== Glucosylceramidase (GBA) in Homo sapiens ==

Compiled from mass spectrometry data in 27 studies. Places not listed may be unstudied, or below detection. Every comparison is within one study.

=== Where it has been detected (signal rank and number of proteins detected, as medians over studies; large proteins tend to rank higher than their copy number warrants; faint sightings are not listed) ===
  gingival fibroblasts (Homo sapiens with Human alphaherpesvirus 1) | #590 of 5200 (1 study)
  ReN-derived astrocytes | #420 of 2300 (1 study)
  osteoblasts | #780 of 7100 (1 study)
  CHME3 cells | #810 of 3800 (1 study)
  A549-ACE2 cells | #1200 of 6300 (1 study)
  brain microvascular endothelial cells | #1100 of 4900 (3 studies, 1000 to 1100)
  A549-ACE2 cells (Homo sapiens with Severe acute respiratory syndrome coronavirus 2) | #1500 of 6300 (1 study)
  T24 cells | #1500 of 5700 (1 study)
  osteosarcoma cells | #1800 of 7100 (1 study)
  giant cell tumor of bone cells | #1900 of 7000 (1 study)
  GSC456 glioblastoma stem cells | #2100 of 7000 (1 study)
  blood platelets | #1700 of 4100 (1 study)
  HCA2 fibroblasts | #1200 of 2000 (1 study)
  bone marrow mesenchymal stem cells | #2400 of 7100 (1 study)
  LM2 cells | #2400 of 7400 (1 study)
  HepaRG cells | #1400 of 2200 (1 study)
  HGEK-16 gingival keratinocytes (Homo sapiens with Aggregatibacter actinomycetemcomitans) | #1800 of 3300 (1 study)
  uterine fluid | #1600 of 2400 (1 study)
  AML cells | #2500 of 5700 (1 study)
  white matter | #2800 of 6900 (1 study)
  HGEK-16 gingival keratinocytes (Homo sapiens with Aggregatibacter aphrophilus) | #2000 of 3300 (1 study)
  HGEK-16 gingival keratinocytes (Homo sapiens with Aggregatibacter aphrophilus with Aggregatibacter actinomycetemcomitans) | #2100 of 3300 (1 study)
  iPSC-derived microglia | #3100 of 6500 (1 study)
  HGEK-16 gingival keratinocytes | #2100 of 3100 (1 study)
  NALM-6 cells | #4000 of 8100 (1 study)
  T-ALL cells | #4000 of 7500 (1 study)
  SUM159PT cells | #4000 of 7200 (1 study)

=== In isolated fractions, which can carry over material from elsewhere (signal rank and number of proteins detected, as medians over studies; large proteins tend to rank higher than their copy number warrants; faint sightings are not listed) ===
  HCC4018 cells, culture medium | #250 of 1500 (1 study)
  brain microvascular endothelial cells, extracellular vesicles | #520 of 2900 (1 study)
  Huh7 cells, cytoplasm | #1200 of 5700 (1 study)

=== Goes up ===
  YRDC knockdown vs control knockdown, both in high threonine medium, in human GSC456 glioblastoma stem cells: 1.5× (n=4)
  E326K GCase overexpression vs empty vector, in human Flp-In T-REx HEK293 cells inducibly expressing V5-FLAG-tagged GCase or empty vector: 5× (n=2)
  L444P GCase overexpression vs empty vector, in human Flp-In T-REx HEK293 cells inducibly expressing V5-FLAG-tagged GCase or empty vector: 3.5× (n=2)

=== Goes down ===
  SARS-CoV-2 infection (24 h) vs uninfected, in human A549-ACE2 cells: 1.3× (n=2)
  Plasmax vs DMEM culture medium, in human CRL-1620 brain cancer cells: 1.6× (n=3)
  hTERT and SV40 T antigen immortalized vs parental, in human TIG-3 diploid fibroblasts and lines derived from them: 1.8× (n=4)
  c-Myc transformed vs immortalized parent line, in human TIG-3 diploid fibroblasts and lines derived from them: 1.5× (n=4)